**Homo sapiens GRPEL2 – GrpE protein homolog 2, mitochondrial**

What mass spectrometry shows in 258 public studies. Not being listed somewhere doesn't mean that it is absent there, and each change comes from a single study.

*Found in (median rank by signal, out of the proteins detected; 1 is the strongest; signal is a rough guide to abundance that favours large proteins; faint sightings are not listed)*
  pluripotent stem cells; rank 1400 of 5600 (1 study)
  2-cell embryo; rank 1500 of 6100 (1 study)
  blastocyst; rank 1500 of 5800 (1 study)
  germinal vesicle oocytes; rank 1600 of 6000 (1 study)
  SaOS-2 cells; rank 2100 of 7000 (1 study)
  Flp-In T-REx 293 cells; rank 2400 of 8300 (1 study)
  differentiated neural progenitor cells; rank 2200 of 5900 (1 study)
  T-REx-293 cells; rank 2400 of 7100 (2 studies, 2200 to 2600)
  RCC4 cells; rank 2400 of 6300 (1 study)
  SW1463 cells; rank 3000 of 8600 (1 study)
  1321N1 cells; rank 3400 of 11000 (1 study)
  SK-MEL-2 cells; rank 2700 of 6600 (1 study)
  NCI-H660 cells; rank 3200 of 9500 (1 study)
  WaGa cells (Homo sapiens with Merkel cell polyomavirus); rank 2100 of 4000 (1 study)
  PANC-1 cells; rank 3100 of 8200 (2 studies, 1800 to 4500)
  BE(2)-C cells; rank 2600 of 5400 (2 studies, 2200 to 3000)
  Hs 578T cells; rank 2700 of 5800 (1 study)
  pancreatic cancer cells; rank 2700 of 5900 (2 studies, 2100 to 3300)
  MEL202 R625G-DEG cells; rank 3200 of 7900 (1 study)
  KM12SM cells; rank 3000 of 6700 (1 study)
  cancer cell lines; rank 3200 of 7300 (1 study)
  Flp-In 293 cells; rank 3300 of 7700 (1 study)
  MIA PaCa-2 cells; rank 3200 of 6800 (3 studies, 3100 to 3900)
  K029A cells; rank 3100 of 6300 (1 study)
  mammary epithelial and breast cancer cell lines; rank 2600 of 4300 (1 study)
  A431 cells; rank 3500 of 8000 (2 studies, 2700 to 4300)
  fibroblasts (Homo sapiens with human cytomegalovirus); rank 3200 of 6600 (1 study)
  CD4+ T cells; rank 3500 of 7700 (1 study)
  COR-L24 cells; rank 3700 of 8500 (1 study)
  A2780 cells; rank 3400 of 7300 (1 study)
  SW620 cells; rank 3300 of 6700 (2 studies, 2400 to 4100)
  HEK293T cells; rank 3400 of 7200 (16 studies, middle half 2900 to 4300)
  esophagus; rank 3100 of 6000 (1 study)
  MEG-01 cells; rank 3500 of 7400 (1 study)
  PC-3 cells; rank 3500 of 7200 (6 studies, 2300 to 4600)
  SU.86.86 cells; rank 3600 of 7900 (1 study)
  induced pluripotent stem cells; rank 3600 of 7800 (8 studies, middle half 3100 to 4500)
  urothelial cells; rank 3600 of 7500 (1 study)
  BLM cells; rank 3700 of 7700 (1 study)
  K562 cells; rank 3600 of 7100 (9 studies, middle half 3300 to 3700)
  HFFF-TERT fibroblasts (Homo sapiens with Human betaherpesvirus 5); rank 3700 of 7800 (1 study)
  urothelial cells (Homo sapiens with BK polyomavirus); rank 3700 of 7500 (1 study)
  GSC456 glioblastoma stem cells; rank 3600 of 7000 (1 study)
  MCF10A cells; rank 3600 of 7200 (3 studies, 3300 to 5200)
  placenta barrier model; rank 3600 of 7000 (1 study)
  prostate cancer cells; rank 3900 of 8400 (2 studies, 2700 to 5100)
  293T cells; rank 3800 of 7600 (1 study)
  cultured breast cell line; rank 3600 of 6900 (1 study)
  SK-N-BE(2) cells; rank 3800 of 7600 (1 study)
  HEK293 Flp-In cells; rank 4000 of 8400 (1 study)
  neurons; rank 3300 of 5800 (1 study)
  293T cells (Homo sapiens with Severe acute respiratory syndrome coronavirus 2); rank 3800 of 7600 (1 study)
  trophectoderm-like cells; rank 4100 of 8600 (1 study)
  H460 cells; rank 3600 of 6500 (1 study)
  OV231 cells; rank 3800 of 7200 (1 study)
  IMR-90 cells; rank 3800 of 7500 (1 study)
  HEK293 cells; rank 3800 of 7100 (24 studies, middle half 3200 to 4200)
  HT-1080 cells; rank 4100 of 8500 (2 studies)
  22Rv1 cells; rank 3800 of 7000 (2 studies, 3700 to 3800)
  embryoid bodies; rank 3800 of 7200 (1 study)
  HAP1 cells; rank 3900 of 7600 (5 studies, 2100 to 4700)
  MCF7 cells; rank 4000 of 7800 (6 studies, 190 to 5400)
  SK-MEL-147 cells; rank 4000 of 8000 (1 study)
  143B cells; rank 3000 of 4500 (1 study)
  HCT116 cells; rank 3700 of 6700 (14 studies, middle half 3300 to 4100)
  neural progenitor cells; rank 3700 of 6700 (2 studies, 3200 to 4200)
  LNCaP cells; rank 3700 of 6600 (3 studies, 3600 to 4000)
  double-positive cells; rank 3500 of 5800 (1 study)
  telencephalic organoids; rank 3500 of 5900 (1 study)
  SH-SY5Y cells; rank 4500 of 9400 (5 studies, 3300 to 5400)
  colorectal cancer organoids; rank 3700 of 6200 (1 study)
  Huh7 cells (Homo sapiens with Severe acute respiratory syndrome coronavirus 2); rank 4100 of 7600 (1 study)
  H1299 cells; rank 4000 of 7500 (2 studies, 3100 to 5000)
  HFFF2 cells (Homo sapiens with Human betaherpesvirus 5); rank 3900 of 6800 (1 study)
  OVCAR-8 cells; rank 3700 of 6000 (1 study)
  embryonic stem cells; rank 4200 of 8000 (2 studies, 3900 to 4500)
  A375 cells; rank 4100 of 7400 (6 studies, 2400 to 4500)
  A549 cells; rank 4100 of 7600 (2 studies, 4100 to 4200)
  T47D cells; rank 3700 of 5900 (1 study)
  colon cancer cells; rank 3700 of 6100 (1 study)
  MDA-MB-468 cells; rank 4500 of 8800 (2 studies, 4100 to 5000)
  glioblastoma cells; rank 4200 of 7200 (1 study)
  fibroblasts; rank 4400 of 7600 (1 study)
  UM-UC-3 cells; rank 3600 of 5200 (1 study)
  skin organoid epidermis; rank 4300 of 7100 (1 study)
  GP2d cells; rank 4000 of 6200 (1 study)
  iPSC-derived neurons; rank 4600 of 8100 (3 studies, 2800 to 5500)
  RKO cells; rank 4400 of 7200 (2 studies, 3600 to 5100)
  low-grade serous ovarian carcinoma cell lines; rank 3800 of 5500 (1 study)
  MDA-MB-231 cells; rank 5000 of 9400 (3 studies, 3400 to 6100)
  KM12C cells; rank 4300 of 6800 (1 study)
  SW480 cells; rank 4400 of 6900 (5 studies, 3900 to 6300)
  iPSC-derived cardiomyocytes; rank 5500 of 11000 (1 study)
  LS180 cells; rank 5500 of 11000 (1 study)
  renal proximal tubular epithelial cells (Homo sapiens with BK polyomavirus); rank 4600 of 7500 (1 study)
  U937 cells; rank 4200 of 6400 (1 study)
  Huh7 cells; rank 4600 of 7400 (7 studies, 3300 to 6500)
  DLD-1 cells; rank 5100 of 9300 (2 studies, 4600 to 5700)
  AC16 cells; rank 4300 of 6500 (2 studies, 4200 to 4400)
  HepG2 cells; rank 4600 of 7300 (5 studies, 1800 to 5800)
  H441 cells; rank 4700 of 7600 (1 study)
  lymphoma cell lines; rank 5100 of 9100 (1 study)
  NCI-H2030 cells; rank 4200 of 6200 (1 study)
  MM.1S cells; rank 4700 of 7600 (2 studies, 4000 to 5400)
  Huh7 cells (Homo sapiens with SARS coronavirus); rank 4300 of 6500 (1 study)
  Huh7 cells (Homo sapiens with MERS coronavirus); rank 4500 of 6900 (1 study)
  renal proximal tubular epithelial cells; rank 4800 of 7500 (1 study)
  hESC-derived organoids; rank 4600 of 7200 (1 study)
  SUM159PT cells; rank 4700 of 7200 (1 study)
  LPS141 cells; rank 5000 of 8200 (1 study)
  PEO1 cells; rank 4400 of 6300 (1 study)
  KYSE-270 cells; rank 5000 of 8300 (1 study)
  LNCaP AI cells; rank 4600 of 6700 (1 study)
  U1 cells (Homo sapiens with Human immunodeficiency virus 1); rank 4500 of 6400 (1 study)
  TT cells; rank 5000 of 8100 (1 study)
  iPSC-derived dopaminergic neurons; rank 5200 of 8800 (1 study)
  N/TERT-1 keratinocytes; rank 4700 of 6900 (1 study)
  MelJuSo cells; rank 4700 of 6700 (1 study)
  QBI-293 cells; rank 4800 of 7000 (1 study)
  fibroblasts (Homo sapiens with Human betaherpesvirus 5); rank 4800 of 6900 (1 study)
  OV81.2 cells; rank 4900 of 7200 (1 study)
  SK-MEL-28 cells; rank 6100 of 11000 (1 study)
  U2OS cells; rank 5100 of 7600 (7 studies, 2900 to 6100)
  cultured cancer cells; rank 5400 of 8300 (1 study)
  OVCAR-3 cells; rank 5100 of 7300 (1 study)
  HT-29 cells; rank 5200 of 7500 (3 studies, 3600 to 5800)
  RC-K8 cells; rank 5300 of 7800 (1 study)
  colon organoids; rank 5200 of 7500 (1 study)
  foreskin fibroblasts; rank 5800 of 9000 (1 study)
  LS1034 cells; rank 5500 of 7900 (1 study)
  PSN1 cells; rank 5800 of 8900 (1 study)
  A549 cells (Homo sapiens with Influenza A virus); rank 5900 of 8800 (2 studies, 5500 to 6300)
  NCI-H929 cells; rank 5900 of 8500 (1 study)
  Merkel cell carcinoma xenograft tumor (Homo sapiens with Mus musculus); rank 7400 of 11000 (1 study)

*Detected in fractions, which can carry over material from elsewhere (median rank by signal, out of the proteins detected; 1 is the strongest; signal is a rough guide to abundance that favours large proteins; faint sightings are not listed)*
  HEK293T cells, mitochondria; rank 650 of 2700 (2 studies)
  U2OS cells, mitochondrial membranes; rank 870 of 3600 (1 study)
  HEK293 cells, mitochondria; rank 1100 of 4200 (3 studies, 180 to 1300)
  IMR-90 cells, insoluble fraction; rank 1700 of 7300 (1 study)

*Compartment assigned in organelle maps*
  mitochondrion; U2OS cells, NCI-H1975 cells, NCI-H2009 cells, NCI-H727 cells, Flp-In 293 cells, MRC-5 cells, fibroblasts, HEK293 cells, THP-1 cells, A549 cells

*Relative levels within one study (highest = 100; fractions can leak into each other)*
  autonomic ganglia cancer cell lines 100, prostate cancer cell lines 90, esophagus cancer cell lines 88, endometrium cancer cell lines 86, down to kidney cancer cell lines 26
  BT-549 cells 100, SK-BR-3 cells 78, HCC1937 cells 73, HCC1954 cells 55, down to HCC1187 cells 44
  SUM149PT cells 100, T47D cells 98, MDA-MB-157 cells 79, HCC38 cells 78, down to HCC1419 cells 57
  HCC2157 cells 100, BT-549 cells 95, SUM185PE cells 74, MDA-MB-468 cells 73, down to MDA-MB-453 cells 48
  induced pluripotent stem cells 100, embryoid bodies 67, foreskin fibroblasts 27
  induced pluripotent stem cells 100, RKO cells 55, HT-29 cells 54
  embryonic stem cells 100, embryoid bodies 74, foreskin fibroblasts 42
  embryonic stem cells 100, foreskin fibroblasts 40, embryoid bodies 38
  SH-4 cells 100, A375 cells 75, SK-MEL-1 cells 69, SK-MEL-3 cells 43, down to G-361 cells 21
  TANOUE cells 100, 697 cells 93, HAL-01 cells 76, LC4-1 cells 72, down to MOLT-13 cells 20
  COR-L24 cells 100, SU.86.86 cells 76, TT cells 35, KYSE-270 cells 34
  SK-MEL-2 cells 100, BLM cells 76, K562 cells 73, SK-MEL-147 cells 64, down to Jurkat cells 21
  fractions of neural stem cells: cytosol 100, whole 87, nucleus 31
  K562 cells 100, NOMO-1 cells 77, MOLM-16 cells 19
  fractions of MDA-MB-231 cells: motile vesicles 100, large extracellular vesicles 38, blebbisomes 37, small extracellular vesicles 3

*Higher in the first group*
  CR-1-31-B (10 nM, 36 h) vs DMSO [human A375 melanoma cells]: 2.2x (n=4)
  CR-1-31-B (10 nM, 36 h) vs DMSO [BRAF-inhibitor-resistant human A375R melanoma cells selected with PLX4032]: 1.8x (n=4)
  influenza A virus infection (18 h) vs mock [human A549 cells]: 1.8x (n=3)
  LPS (24 h) vs untreated [differentiated polarized monolayers of human ARPE-19 cells]: 2.1x (n=3)
  EBV infection (2 days) vs uninfected [primary B cells isolated from human peripheral blood and cultured]: 2x (n=3)
  EBV infection (4 days) vs uninfected [primary B cells isolated from human peripheral blood and cultured]: 2.9x (n=3)
  EBV infection (7 days) vs uninfected [primary B cells isolated from human peripheral blood and cultured]: 3x (n=3)
  EBV infection (14 days) vs uninfected [primary B cells isolated from human peripheral blood and cultured]: 3.1x (n=3)
  DZNep vs vehicle, SARS-CoV-2 infected [primary normal human bronchial epithelial cells (NHBE) grown in culture]: 1.7x (n=6)
  ancestral SARS-CoV-2 (7 days) vs not infected [human Calu-3 lung adenocarcinoma cells]: 1.3x (n=3)
  alpha variant SARS-CoV-2 (7 days) vs not infected [human Calu-3 lung adenocarcinoma cells]: 1.5x (n=3)
  5 µM FRB44 vs untreated [patient-derived GNS166 glioma stem cells cultured as adherent neural stem cell cultures]: 2.3x (n=4)
  MRPS27 knockout vs wild type [human HEK293 cells]: 1.8x (n=4)
  HA-tagged Orf9b expression vs mock, in TOM70 knockdown cells [human HEK293 cells grown on galactose medium]: 1.6x (n=4)
  GTPBP8 knockout vs wild type [mitochondria isolated from human HEK293 cells]: 1.5x (n=3)
  hypoxia (1% O2, 1 week) vs normoxia (21% O2) [human HEK293 wild-type cells]: 1.9x (n=3)
  DMAC1 knockout vs wild type [human HEK293T cells]: 1.8x (n=3)
  NDUFAF4 knockout vs wild type [human HEK293T cells]: 1.6x (n=3)
  HCMV infection (72 h) vs mock, in ZAP knockout cells [human HFF-1 foreskin fibroblasts]: quantified only in KO HCMV 72h (n=4)
  narciclasine (24 h) vs DMSO [human HMC3 microglial cells]: 2.2x (n=3)
  Torin2 (24 h) vs DMSO [human HMC3 microglial cells]: 1.9x (n=3)
  iPSC 201B7 vs parental dermal fibroblasts [human induced pluripotent stem cells 201B7 vs human dermal fibroblasts HDF1388 in culture]: 3.8x (n=3)
  day 5 vs day 3 of doxycycline-induced NGN3 differentiation [human NGN3-inducible iPSC-derived neurons (NGN3m line) differentiated in culture]: 3.1x (n=3)
  day 4 of differentiation vs day 0 iPSCs [human Ff-I01 iPSCs differentiated into hepatocyte-like cells in 2D culture]: 2x (n=2)
  day 7 of differentiation vs day 0 iPSCs [human Ff-I01 iPSCs differentiated into hepatocyte-like cells in 2D culture]: 1.5x (n=3)
  chronic BRAF-inhibitor resistant vs parental, both DMSO-treated [human K029A melanoma cells]: 1.7x (n=3)
  compound T (48 h) vs DMSO [human LNCaP cells]: 3.3x (n=3)
  large cell neuroendocrine carcinoma vs adenocarcinoma [early-stage non-small cell lung cancer tumours]: 1.8x (n=10)
  tamoxifen-resistant (TAMR) vs parental, both serum-starved and unstimulated [human MCF7 breast cancer cells]: 2.8x (n=3)
  compound T (48 h) vs DMSO [human NCI-H660 cells]: 1.5x (n=3)
  day 120 vs day 40 in hSYN1::dTomato+ neurons [hSYN1::dTomato-positive cells FACS-sorted from telencephalic organoids grown from human H9 dual reporter stem cells]: 1.8x (n=3)
  JWJ-01-306 (5 days) vs DMSO [human pancreatic ductal adenocarcinoma cells]: 1.6x (n=3)
  sotorasib plus JWJ-01-306 vs sotorasib alone (5 days) [human pancreatic ductal adenocarcinoma cells]: 1.8x (n=3)
  β-boswellic acid (50 µM, 48 h) vs untreated [human PC-3 prostate cancer cells]: 1.5x (n=3)
  hypoxia (1% O2, 24 h) vs normoxia (20% O2, 24 h) [primary proximal tubular epithelial cells cultured from human kidney]: 1.7x (n=3)
  rosiglitazone vs DMSO (8 days) [in vitro differentiated human SGBS adipocytes]: 1.9x (n=3)
  10 µM TBBPA vs DMSO (8 days) [in vitro differentiated human SGBS adipocytes]: 2x (n=4)
  10 µM TCBPA vs DMSO (8 days) [in vitro differentiated human SGBS adipocytes]: 1.9x (n=4)
  hypoxia vs normoxia, both at pH 7.4 [human SW1222 colorectal cancer cells]: 1.5x (n=3)
  SW620 vs SW480 cells [human SW620 colorectal adenocarcinoma cells vs human SW480 colorectal adenocarcinoma cells]: 1.4x (n=3)
  temozolomide for 21 days vs untreated [human U251 glioblastoma cells under continuous temozolomide treatment]: 1.7x (n=5)
  100 mM ethanol for 48 h vs untreated [human VL-17A cells (HepG2 derivative overexpressing alcohol dehydrogenase and CYP2E1)]: 3x (n=5)
  etoposide-resistant WERI-ETOR vs parental WERI-RB1 [human WERI-RB1 retinoblastoma cells]: 2.1x (n=5)

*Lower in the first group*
  6 Gy irradiation (48 h) vs untreated, in PBRM1 knockout cells [human 1BR3-hTERT immortalized fibroblasts]: 1.8x (n=2)
  ITM2B knockdown vs control [migrasomes purified from human 786-O renal carcinoma cells]: 1.8x (n=3)
  A. baumannii outer membrane vesicles (100 μg/ml, 3 h) vs PBS [human A549 lung epithelial cells]: 1.3x (n=5)
  Torin vs DMSO [cultured human cells (FamC set)]: 1.5x (n=4)
  embryoid bodies vs iPSCs [embryoid bodies differentiated from human hi12 iPSCs vs human hi12 induced pluripotent stem cells]: 1.5x (n=3)
  embryoid body differentiation vs undifferentiated stem cells [embryoid bodies differentiated from human H9 embryonic stem cells vs human H9 embryonic stem cells]: 1.3x (n=3)
  embryoid body differentiation vs undifferentiated stem cells [embryoid bodies differentiated from human HS980 embryonic stem cells vs human HS980 embryonic stem cells]: 2.7x (n=3)
  YRDC knockdown vs control knockdown, both in high threonine medium [human GSC456 glioblastoma stem cells]: 1.5x (n=4)
  ATP5MG-tFT expression vs no fusion protein [human HEK293 Flp-In T-REx cells]: 1.9x (n=4)
  BI03058451 (1 µM, 24 h) vs DMSO [human HEK293 cells]: 1.6x (n=3)
  cycloheximide (100 µg/ml, 24 h) vs DMSO [human HEK293 cells]: 1.6x (n=3)
  CC-885 (1 µM, 24 h) vs DMSO [human HEK293 cells]: 1.7x (n=3)
  AOX expression in COX6B1 knockout vs COX6B1 knockout [human HEK293 cells]: 1.6x (n=3)
  chronic heat stress 39 °C for 4 days vs 37 °C, Hsp90α knockout [human HEK293T cells]: 1.6x (n=3)
  chronic heat stress 39 °C for 4 days vs 37 °C, Hsp90β knockout [human HEK293T cells]: 2.3x (n=3)
  elesclomol with CuCl2 vs vehicle (DMSO) [human HT-1080 fibrosarcoma cells]: 1.5x (n=3)
  RSL3 vs vehicle (DMSO) [human HT-1080 fibrosarcoma cells]: 1.4x (n=3)
  PHD2 and GSTP1 double knockout vs control [human HT29 colorectal cancer cells]: 1.7x (n=3)
  DMAG-17 (3 days) vs untreated [proliferative early-passage human IMR90 lung fibroblasts]: 1.5x (n=3)
  replicative senescence vs proliferative cells [human IMR90 lung fibroblasts]: 1.5x (n=4)
  induced hepatocytes vs iPSCs, both control [induced hepatocytes differentiated from human iPSCs in culture vs human induced pluripotent stem cells]: quantified only in iPSC control (n=5)
  day 2 vs day 0 of neuronal differentiation [H9 human embryonic stem cells differentiating into induced neurons by NGN2 induction]: 1.4x (n=2)
  day 4 vs day 0 of neuronal differentiation [H9 human embryonic stem cells differentiating into induced neurons by NGN2 induction]: 2.1x (n=2)
  day 6 vs day 0 of neuronal differentiation [H9 human embryonic stem cells differentiating into induced neurons by NGN2 induction]: 2.3x (n=2)
  day 8 vs day 0 of neuronal differentiation [H9 human embryonic stem cells differentiating into induced neurons by NGN2 induction]: 2.5x (n=2); this study has 2 more such comparisons
  iPSC-derived endothelial cells (day 21) vs undifferentiated iPSCs [human iPSC-derived endothelial cells vs human induced pluripotent stem cells]: quantified only in iPSC (n=3)
  day 17 of differentiation vs day 0 [human induced pluripotent stem cells differentiated into keratinocytes in culture]: 3.7x (n=5)
  day 3 of neuronal differentiation vs undifferentiated iPSCs [human KOLF2.1J iPSCs differentiated into neurons in culture]: 1.6x (n=5)
  day 7 of neuronal differentiation vs undifferentiated iPSCs [human KOLF2.1J iPSCs differentiated into neurons in culture]: 2.9x (n=5)
  day 10 of neuronal differentiation vs undifferentiated iPSCs [human KOLF2.1J iPSCs differentiated into neurons in culture]: 3.1x (n=5)
  day 14 of neuronal differentiation vs undifferentiated iPSCs [human KOLF2.1J iPSCs differentiated into neurons in culture]: 3.2x (n=5)
  day 21 of neuronal differentiation vs undifferentiated iPSCs [human KOLF2.1J iPSCs differentiated into neurons in culture]: 4.4x (n=5)
  day 3 vs day 0 of doxycycline-induced NGN3 differentiation [human NGN3-inducible iPSC-derived neurons (NGN3m line) differentiated in culture]: 2.6x (n=3)
  H1N1 (MOI 5, 5 days) vs mock infection [human iPSC-derived (KOLF2.1J) neurons differentiated for 21 days]: 2.1x (n=3)
  HSV-1 (MOI 0.1, 5 days) vs mock infection [human iPSC-derived (KOLF2.1J) neurons differentiated for 21 days]: 2.3x (n=3)
  HSV-1 (MOI 1, 5 days) vs mock infection [human iPSC-derived (KOLF2.1J) neurons differentiated for 21 days]: 3.6x (n=3)
  day 11 of differentiation vs day 0 iPSCs [human Ff-I01 iPSCs differentiated into hepatocyte-like cells in 2D culture]: 1.4x (n=3)
  day 13 of differentiation vs day 0 iPSCs [human Ff-I01 iPSCs differentiated into hepatocyte-like cells in 2D culture]: 1.4x (n=3)
  day 21 of differentiation vs day 0 iPSCs [human Ff-I01 iPSCs differentiated into hepatocyte-like cells in 2D culture]: 1.5x (n=3)
  MYLIP knockdown vs non-targeting control [lysosomes isolated by Lyso-IP from human K562 CRISPRi cells (total lysosomal extract)]: 1.4x (n=3)
  ATP6V1E1 knockdown vs non-targeting control [lysosomes isolated by Lyso-IP from human K562 CRISPRi cells (total lysosomal extract)]: 1.5x (n=3)
  GC7 vs untreated [human LNCaP prostate cancer cells]: 1.6x (n=3)
  TGF-β1 (10 days) vs untreated [human MCF10A cells]: 2x (n=2)
  long-term estrogen deprivation vs parental regular medium [human MCF7 breast cancer cells]: 1.5x (n=3)
  CD44 siRNA knockdown vs control [human MDA-MB-231 breast cancer cells]: 1.4x (n=3)
  palbociclib (7 days) vs DMSO, in serum-containing medium [human MDA-MB-231 breast cancer cells]: 2.9x (n=2)
  palbociclib (7 days) vs DMSO, serum-free medium for the last 24 h [human MDA-MB-231 breast cancer cells]: 2.7x (n=3)
  YKL-06-102 (24 h) vs DMSO [human MM.1S multiple myeloma cells]: 1.3x (n=2)
  dexamethasone vs solvent control [human MM1.S multiple myeloma cells]: 1.8x (n=4)
  dexamethasone plus spironolactone 10 µM vs solvent control [human MM1.S multiple myeloma cells]: 1.9x (n=4)
  ALKAL2 with lorlatinib vs ALKAL2 alone, 24 h [human NB1 neuroblastoma cells]: 1.3x (n=2)
  RMC-7977 (168 h) vs DMSO [human PANC-1 pancreatic cancer cells]: 2.3x (n=3)
  sotorasib (3 days) vs DMSO [human pancreatic ductal adenocarcinoma cells]: 1.6x (n=3)
  sotorasib (5 days) vs DMSO [human pancreatic ductal adenocarcinoma cells]: 1.8x (n=3)
  day 59 duct-like organoids vs day 13 pancreatic progenitors [pancreatic cells differentiated in vitro from human embryonic stem cell line HUES8]: 1.3x (n=3)
  STAU1 knockdown vs control [human RD embryonal rhabdomyosarcoma cells]: 1.8x (n=3)
  differentiated vs undifferentiated, wild type [human SH-SY5Y neuroblastoma cells]: 2.1x (n=3)
  2% DMSO vs N2B27 medium without DMSO [human naive pluripotent stem cells differentiated in 2D culture toward trophectoderm]: 2.1x
  prostratin vs untreated [human U1 promonocytic cells latently infected with HIV-1]: 1.5x (n=3)
  EL133 vs DMSO [human U2OS cells]: 1.9x (n=4)
  prostratin vs untreated [human U937 promonocytic cells]: 1.4x (n=3)
  TA shRNA knockdown vs no knockdown, both with doxycycline for 9 days [human WaGa Merkel cell carcinoma cells]: 2.5x (n=3)

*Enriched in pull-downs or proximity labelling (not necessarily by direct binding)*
  GTPBP8-BirA* vs mitochondrial targeting sequence-BirA* control [streptavidin pull-downs of biotinylated proteins from mitochondria of human HEK293 Flp-In T-REx cells expressing BirA* fusions]: 7x (n=3)
  GTPBP8 S124A-BirA* vs mitochondrial targeting sequence-BirA* control [streptavidin pull-downs of biotinylated proteins from mitochondria of human HEK293 Flp-In T-REx cells expressing BirA* fusions]: 6x (n=3)
  MTS-APEX2 labelling pull-down vs negative control [streptavidin pull-downs of biotin-labelled proteins from human HEK293 cells expressing mitochondrial matrix-targeted APEX2]: quantified only in MTS-APEX2 (n=3)
  anti-TOMM20 antibody vs control IgG [antibody-guided proximity-labeling pull-downs from human HEK293T cells]: 5.7x (n=3)
  NDUFAB1-FLAG pull-down vs wild-type control pull-down [anti-FLAG pull-downs from human HEK293T cells]: 9.6x (n=3)

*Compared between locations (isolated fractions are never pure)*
  membrane/organelle fraction vs cytosol, resting cells [Homo sapiens CD4+ T cells]: 6.8x higher (n=3)
  fibroblasts vs iPSCs [Homo sapiens]: 3.7x lower (n=3)
  foreskin fibroblasts vs H9 embryonic stem cells [Homo sapiens]: 2.3x lower (n=3)
  foreskin fibroblasts vs HS980 embryonic stem cells [Homo sapiens]: 2.5x lower (n=3)
  HT-29 cells vs iPSCs [Homo sapiens]: 1.7x lower (n=3)
  MoVes vs small EVs [extracellular vesicles from human MDA-MB-231 breast cancer cells]: 34x higher (n=3)
  nucleus vs whole cell input [human neural stem cells]: 2.3x lower (n=4)
  nucleus vs cytosol [human neural stem cells]: 2.7x lower (n=4)
  hSYN1::dTomato+ neurons vs SOX2::EGFP+ progenitors at day 120 [Homo sapiens]: 1.8x higher (n=3)
  RKO cells vs iPSCs [Homo sapiens]: 1.8x lower (n=3)

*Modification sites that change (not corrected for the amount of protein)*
  K142 acetylation (Q8TAA5): KANSL2 knockout vs wild type [human JJN3 multiple myeloma cells]: 1.9x lower (n=4)